# SLC25A4 – ADP/ATP translocase in Macaca mulatta

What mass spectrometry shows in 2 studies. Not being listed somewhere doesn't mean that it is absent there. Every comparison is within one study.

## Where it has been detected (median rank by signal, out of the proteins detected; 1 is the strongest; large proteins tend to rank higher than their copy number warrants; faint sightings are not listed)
skeletal muscle: no. 47 of 2000 (1 study)
hippocampus: no. 83 of 5800 (1 study)
superior temporal gyrus: no. 92 of 6000 (1 study)
hypothalamus: no. 93 of 6100 (1 study)
primary visual cortex: no. 48 of 1200 (1 study)
supramarginal gyrus: no. 110 of 6200 (1 study)
entorhinal cortex: no. 57 of 1300 (1 study)
frontal pole: no. 140 of 6000 (1 study)
pituitary gland: no. 180 of 7200 (1 study)
facial skin: no. 140 of 3400 (1 study)
skin of back: no. 190 of 5300 (1 study)
adrenal gland: no. 270 of 7100 (1 study)
aortic arch: no. 230 of 4800 (1 study)
kidney: no. 250 of 5900 (1 study)
stomach: no. 280 of 6600 (1 study)
cecum: no. 300 of 6500 (1 study)
carotid artery: no. 280 of 4500 (1 study)
lung: no. 360 of 6200 (1 study)
dorsolateral prefrontal cortex: no. 160 of 1100 (1 study)
femoral artery: no. 290 of 3500 (1 study)
pancreas: no. 420 of 5300 (1 study)
thymus: no. 500 of 6800 (1 study)
fallopian tube: no. 480 of 6400 (1 study)
thyroid gland: no. 460 of 5000 (1 study)
ileocecum: no. 480 of 5300 (1 study)
duodenum: no. 500 of 5900 (1 study)
femoral vein: no. 400 of 3300 (1 study)
uterus: no. 520 of 4800 (1 study)
liver: no. 540 of 4900 (1 study)
spleen: no. 640 of 6400 (1 study)
ovary: no. 1100 of 4400 (1 study)